# orf19.8128 (Mitochondrial 37S ribosomal protein NAM9) in Candida albicans

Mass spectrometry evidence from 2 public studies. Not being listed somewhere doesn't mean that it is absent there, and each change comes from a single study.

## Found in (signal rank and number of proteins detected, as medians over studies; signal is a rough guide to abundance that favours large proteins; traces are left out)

  cultured cells	no. 690 of 3300 (1 study)
  bone marrow-derived macrophages (Mus musculus with Candida albicans)	no. 3000 of 9300 (1 study)

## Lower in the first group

  Lee medium vs YNB minimal medium [Candida albicans SC5314 cells]: 1.9-fold (n=4)